Title: Lipid composition of 8-week-old wild-type mouse ear skin

Ears from 8-week-old wild-type mice were analysed by untargeted reversed-phase LC-MS/MS lipidomics in negative ion mode. They are the controls for Spade mice, a Jak1 gain-of-function strain that shows ear redness and scaling from about this age. In the ceramide notation, the sphingoid base is listed before the N-acyl chain.

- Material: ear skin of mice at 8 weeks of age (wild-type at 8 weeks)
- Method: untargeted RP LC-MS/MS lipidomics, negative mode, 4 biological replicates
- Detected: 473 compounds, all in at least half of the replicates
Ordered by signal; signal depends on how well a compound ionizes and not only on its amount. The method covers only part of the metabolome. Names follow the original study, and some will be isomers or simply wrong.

- Cer 17:1;O2/26:0
- FA 24:0
- Cer 16:1;O2/26:0
- Cer 18:1;O2/26:0
- Cer 17:1;O2/26:0;O
- Cer 17:0;O2/26:0
- Cer 18:0;O2/26:0
- FA 26:0
- Cer 16:0;O2/26:0
- PI 18:0_20:4
- PC 16:0_18:1
- PC 16:0_18:2
- Cer 17:1;O2/24:0
- FAHFA 18:2/34:1
- Cer 16:1;O2/26:0;O
- Cer 18:1;O2/26:0;O
- SM 18:1;O2/16:0
- FA 25:0
- PC 18:1_18:2
- PC 16:0_22:6
- PE P-16:0/20:4
- CerEOS 67:3
- PC 16:0_16:0
- PE 18:1_18:1
- PE 18:0_20:4
- FAHFA 18:2/32:0
- PE P-16:0/18:1
- PC 18:1_18:1
- PE 18:1_18:2
- CerEOS 68:3
- Cer 17:0;O2/26:0;O
- PS 18:0_18:2
- PC 16:0_16:1
- PC 18:0_18:1
- CerEOS 70:4
- SM 18:1;O2/24:0
- PE P-16:0/22:5
- PE 18:1_22:6
- PC 18:0_18:2
- PC 24:0_18:2
- Cer 17:0;O2/24:0
- PC 24:0_18:1
- PE P-18:0/18:2
- PE P-18:0/20:4
- PC 16:0_20:4
- HexCer 18:1;O2/24:0
- PE 18:0_22:6
- CerEOS 69:4
- Cer 17:1;O2/28:0
- FAHFA 18:2/36:1
- Cer 19:0;O2/23:0;O
- Cer 17:1;O2/16:0;O
- Cer 18:0;O2/26:0;O
- FA 23:0
- Cer 16:1;O2/24:0
- CerEOS 69:3
- CerEOS 71:4
- PC 18:2_18:2
- FA 20:1
- Cer 18:1;O2/24:1
- PC 18:0_22:6
- PC 16:1_16:1
- Cer 18:0;O2/22:0
- Cer 17:0;O2/28:0
- PS 18:0_18:1
- PE 18:0_18:1
- PE 18:0_18:2
- PE P-18:0/18:1
- PI 18:1_18:1
- PS 18:0_20:4
- PC 18:0_20:4
- PI 16:0_18:2
- LPC 16:0
- SM 18:1;O2/24:2
- CerEOS 72:4
- PE 18:1_20:4
- Cer 18:1;O2/16:0;O
- LPC 24:0
- PE 16:0_22:6
- FAHFA 18:2/34:0
- Cer 18:1;O2/24:0;O
- PC 22:0_18:1
- PE 16:0_18:1
- PE P-18:0/22:6
- SM 14:1;O2/22:0
- Cer 18:1;O2/28:0
- Cer 16:1;O2/25:0;O
- SM 18:1;O2/22:0
- CerEOS 70:3
- PI 18:1_20:4
- FAHFA 18:2/32:1
- LPC 18:0
- Cer 18:1;O2/16:0
- Cer 17:1;O2/24:0;O
- PC 18:1_20:4
- HexCer 17:1;O2/26:0
- Cer 20:0;O2/18:0
- PI 16:0_20:4
- Cer 18:0;O2/18:0
- PC 17:0_18:1
- FA 28:0
- PE 16:0_18:2
- PI 18:0_18:1
- Cer 17:1;O2/28:0;O
- PE 16:1_18:1
- FA 22:0
- FAHFA 18:2/30:0
- PE P-16:0/18:2
- PE P-16:0/22:4
- PC 14:0_16:0
- FAHFA 18:2/34:2
- PE 24:0_20:4
- HexCer 18:1;O2/24:1
- SM 14:0;O2/19:1
- PS 18:0_22:6
- PI 18:0_16:1
- PC 16:0_17:1
- PC 16:1_18:2
- PS 18:0_22:5
- PS 18:0_20:3
- PE P-16:0/16:1
- CerEOS 66:3
- PE 18:1_20:1
- PC 18:1_22:6
- FA 22:6
- PC 20:1_18:2
- PI 18:0_22:6
- Cer 16:1;O2/16:0;O
- PG 16:0_18:1
- SM 20:0;O2/18:1
- PE 18:2_18:2
- PE 16:0_20:4
- SM 20:0;O2/21:1
- FA 36:1
- FA 27:0
- PS 22:0_18:1
- FAHFA 18:2/36:2
- PC 17:1_18:1
- HexCer 18:1;O2/26:0
- PC 16:0_18:0
- FA 30:0
- FA 32:0
- PC 23:0_18:1
- PC 18:2_20:4
- Cer 18:1;O2/32:0;O
- HexCer 18:1;O2/22:0
- PC 15:0_18:2
- Cer 17:0;O2/16:0;O
- FA 38:1
- FA 34:1
- Cer 18:1;O2/18:0
- FAHFA 18:2/26:0
- Cer 18:0;O2/28:0
- PS 18:0_22:4
- PS 24:0_18:1
- Cer 17:0;O3/24:0
- FAHFA 18:2/33:1
- PC P-18:0/16:0
- FAHFA 18:2/35:1
- PE 16:1_18:2
- Cer 17:1;O2/34:0;O
- Cer 18:0;O2/16:0;O
- PC 22:0_18:2
- Cer 18:2;O2/26:0
- SM 21:2;O2/20:0
- CerEOS 65:3
- PS 24:0_18:2
- FAHFA 18:2/31:0
- PC P-16:0/20:4
- PS 18:1_18:2
- PC 18:2_20:2
- FA 24:1
- FA 32:1
- Cer 18:1;O2/34:1;O
- Cer 16:1;O2/24:0;O
- SM 14:1;O2/29:0
- PE 17:1_18:1
- PI 18:1_18:2
- PE 18:0_22:4
- PC 15:0_16:0
- PC 14:0_16:1
- PE 16:1_16:1
- Cer 18:1;O2/28:0;O
- PC 18:0_20:3
- SM 16:1;O2/16:0
- PC 20:0_18:2
- Cer 18:1;O2/24:2
- CerEOS 73:4
- SM 14:2;O2/20:0
- SM 14:1;O2/30:0
- PE 24:0_18:1
- PC 25:0_18:2
- PC 17:1_18:2
- PS 16:0_18:2
- FAHFA 18:2/33:0
- Cer 18:1;O2/27:0;O
- HexCer 18:1;O2/23:0
- PI 16:0_16:1
- LPC 22:0
- PC 26:0_18:1
- PC 20:0_18:1
- Cer 18:1;O2/30:0
- Cer 17:1;O2/30:0
- FAHFA 18:2/38:1
- PI 16:1_16:1
- Cer 17:1;O2/32:0;O
- Cer 18:0;O3/16:0
- FA 26:1
- Cer 18:1;O2/36:1;O
- PE P-18:0/18:0
- PS 16:0_18:1
- PE P-17:0/20:4
- Cer 17:0;O2/30:0
- SM 17:1;O2/22:0
- Cer 17:1;O2/36:1;O
- PI 18:0_20:3
- PC 16:0_20:5
- SM 20:2;O2/20:0
- PG 16:0_20:2
- Cer 17:1;O2/16:0
- PE 17:0_18:1
- PI 18:0_22:5
- Cer 18:0;O3/16:0;O
- Cer 18:0;O3/26:0;O
- PI 17:0_18:2
- Cer 18:1;O2/34:0;O
- CerEOS 72:5
- PG 18:2_18:2
- Cer 18:1;O2/20:0
- PC 23:0_18:2
- PG 22:6_22:6
- PI 17:0_20:4
- CerEOS 71:5
- LPE 18:1
- PE P-18:0/20:1
- PE P-18:0/22:4
- PG 18:1_22:6
- FA 22:5
- PI 16:0_22:6
- CerEOS 71:3
- CerEOS 74:4
- CerEOS 68:4
- SM 14:0;O2/20:0
- HexCer 18:1;O2/24:2
- Cer 17:1;O2/34:1;O
- PE P-16:0/20:5
- LPE 18:0
- Cer 17:1;O2/22:0
- PS 18:1_22:6
- HexCer 18:1;O2/20:0
- PG 18:1_18:2
- PC P-18:0/20:4
- FA 20:2
- PC 18:0_22:5
- FA 40:1
- PI 16:0_16:2
- LPC 18:1
- PC 25:0_18:1
- PE 16:1_20:4
- PG 16:0_18:2
- SM 14:1;O2/21:0
- PE P-17:0/18:1
- PE 22:0_20:4
- PC 17:0_20:4
- PS 20:0_18:2
- PE 18:1_22:1
- PE 16:0_16:1
- Cer 18:0;O3/26:1;O
- PG 18:1_18:1
- Cer 22:0;O3/20:1;O
- LPC 23:0
- PC 22:1_18:2
- Cer 18:1;O2/36:1
- PE 18:1_19:1
- PC 24:1_18:2
- Cer 17:1;O2/26:1
- PC P-16:0/18:1
- HexCer 18:1;O2/16:0
- FA 20:3
- Cer 18:1;O2/17:0;O
- PC 20:2_20:4
- Cer 18:0;O2/16:0
- PC P-16:0/16:0
- PE P-15:0/18:1
- LPC 18:2
- FA 30:1
- PE P-15:0/20:4
- PC P-16:0/18:2
- CerEOS 61:3
- PC P-16:0/22:6
- PE P-18:0/20:3
- PG 18:2_22:6
- PS 16:0_22:6
- LPC 25:0
- Cer 18:2;O2/26:0;O
- Cer 18:1;O2/18:0;O
- Cer 17:1;O2/30:0;O
- PS 20:0_18:1
- PC 15:0_16:1
- FA 22:1 [found in 3 of 4]
- FA 29:0
- PE 17:1_18:2
- Cer 18:0;O3/17:0
- Cer 18:1;O2/32:0
- PI 18:1_22:6
- PC 18:1_22:1
- CerEOS 70:5
- FA 31:0
- Cer 18:0;O3/24:0;O
- FAHFA 18:2/36:0
- LPE 16:0
- CerEOS 72:3
- FAHFA 18:2/28:0
- SM 14:1;O2/23:0
- PC 14:0_14:0
- PE 15:0_18:1
- Cer 17:1;O2/32:0
- LPC 26:0
- FA 28:1
- PE P-20:0/22:6
- FA 21:1
- FA 19:1
- PC 19:0_18:2
- Cer 18:1;O2/38:1
- CerEOS 69:5
- PC 19:1_18:2
- PI 18:0_22:4
- PE 24:1_20:4
- CerEOS 67:4
- SM 14:0;O2/26:0
- PE 15:0_18:2
- Cer 18:1;O2/18:1
- Cer 18:1;O2/34:1
- Cer 18:1;O2/17:0
- Cer 18:0;O3/17:0;O
- PE 22:0_18:2
- PC 16:1_18:3
- PE 22:1_20:4
- PS 18:1_20:4
- PC 23:0_16:1
- Cer 16:0;O2/16:0;O
- PE P-17:0/22:6
- PI 18:1_22:5
- Cer 18:2;O2/16:0
- LPI 18:0
- PC P-16:0/22:5
- FA 25:1
- FAHFA 18:2/24:0
- PC 24:0_20:4
- FA 33:1
- Cer 17:0;O3/16:0;O
- PE P-20:0/22:4
- PE 18:0_22:5
- FA 37:1
- LPC 20:0
- PC 18:0_22:4
- PE P-15:0/18:2
- PE 17:0_20:4
- PG 18:0_18:1
- Cer 18:0;O2/18:0;O
- Cer 18:0;O3/22:0;O
- PI 16:1_18:2
- PG 16:1_18:1
- PE P-17:0/18:2
- Cer 18:1;O2/20:0;O
- PE P-17:0/22:5
- PC P-18:0/22:6
- SM 22:2;O2/20:0
- PE P-14:0/20:4
- FAHFA 18:2/37:1
- Cer 18:1;O2/32:2
- Cer 18:1;O2/32:1
- PE 18:0_20:3
- OAHFA 18:1/40:1
- Cer 18:1;O2/28:1
- FA 42:1
- CerEOS 64:1
- Cer 18:1;O2/20:1
- HexCer 20:2;O2/24:0
- CerEOS 73:5
- PE P-19:0/20:4
- PE P-16:0/24:4
- CerEOS 64:3
- Cer 17:1;O2/36:1
- PE 16:0_18:0
- PS 22:6_22:6
- Cer 17:1;O2/20:0
- FA 39:1
- Cer 18:1;O2/14:0
- LPC 16:1
- FA 23:1
- PC P-18:0/18:2
- PG 20:4_22:6
- PE P-17:0/22:4
- Cer 18:1;O2/34:0
- Cer 18:1;O2/22:1
- LPE 20:4
- PE P-18:0/16:0
- FA 44:1
- PE P-16:0/16:0
- Cer 18:2;O2/16:0;O
- CerEOS 62:3
- FA 34:2
- FA 31:1
- PS 22:5_22:6
- PS 16:0_16:1
- PG 22:5_22:6
- Cer 18:1;O2/30:1
- PE P-18:0/22:5
- PC P-18:0/18:1
- HexCer 18:1;O2/28:0
- Cer 18:0;O3/21:0
- LPC 17:0
- PS 16:0_20:4
- LPE 18:2
- PE 16:0_16:0
- LPC 24:1
- Cer 18:0;O3/18:0;O
- Cer 18:0;O3/18:0
- FAHFA 18:2/35:0
- PE P-15:0/22:6
- FA 24:2
- LPE 22:6
- Cer 17:1;O2/20:1
- SM 22:2;O2/22:1
- PS 18:2_22:6
- Cer 18:0;O3/20:0
- FA 16:2
- CerEOS 62:1
- LPI 20:4
- LPG 24:0
- LPC 21:0
- LPE 24:0
- CerEOS 63:3
- PE 16:2_18:2
- LPG 22:6
- LPI 16:0
- Cer 18:1;O2/34:2
- LPC 15:0
- PI 16:1_20:4
- PC 18:2_24:2
- LPG 18:2
- PC P-18:0/22:4
- LPS 18:0
- FA 22:2
- Cer 18:1;O2/22:0;O
- LPG 18:1
- FA 41:1
- LPI 18:1
- Cer 18:0;O3/20:0;O
- Cer 17:0;O3/20:0
- LPC 20:1
- LPC 20:4
- Cer 18:1;O2/36:2
- PE P-20:0/20:4 [found in 2 of 4]
- LPC 22:6
- LPS 18:1
- Cer 17:1;O2/18:1
- LPC 14:0
- Cer 17:1;O2/20:0;O
- Cer 18:0;O3/32:2
- LPG 16:0
- PG 20:5_22:6
- LPC 22:1
- LPE 22:0
- Cer 16:1;O2/22:0;O
- Cer 18:1;O2/18:2
- LPC 20:2
- LPI 18:2
- FAHFA 20:4/18:1
- FA 26:2
- LPS 22:6
- LPS 18:2

Very-long-chain ceramides and free saturated fatty acids (C24:0, C25:0, C26:0) dominate the top ranks, as expected for the epidermal barrier. Linoleate-containing acylceramides (CerEOS 67:3, 68:3, 70:4) also feature. Common membrane phospholipids such as PC 16:0_18:1 and PI 18:0_20:4 come from the many other cell types of the ear.